Candida albicans orf19.9205 DUF1749-domain-containing protein [A0A1D8PJC7]

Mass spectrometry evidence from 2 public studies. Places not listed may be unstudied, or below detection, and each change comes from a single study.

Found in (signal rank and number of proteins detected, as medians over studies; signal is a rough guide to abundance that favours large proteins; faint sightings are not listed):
* cultured cells; #1600 of 3300 (1 study)
* bone marrow-derived macrophages (Mus musculus with Candida albicans); #6100 of 9300 (1 study)

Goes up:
* YNB-NAG vs YNB minimal medium — Candida albicans SC5314 cells — 2.2-fold (n=4)